## Equus caballus LOC100060815 (Sushi domain-containing protein)

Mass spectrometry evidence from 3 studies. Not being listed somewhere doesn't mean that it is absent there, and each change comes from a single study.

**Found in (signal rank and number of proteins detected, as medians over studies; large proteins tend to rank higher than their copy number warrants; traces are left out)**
superficial digital flexor tendon | rank 720 of 4600 (1 study)
articular cartilage | rank 940 of 3000 (1 study)
deep digital flexor tendon | rank 1100 of 3900 (1 study)
common digital extensor tendon | rank 1400 of 3800 (1 study)
right atrium | rank 2100 of 3000 (1 study)

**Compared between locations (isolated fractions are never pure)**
superficial digital flexor tendon vs common digital extensor tendon [Equus caballus]: 2.5-fold higher (n=19)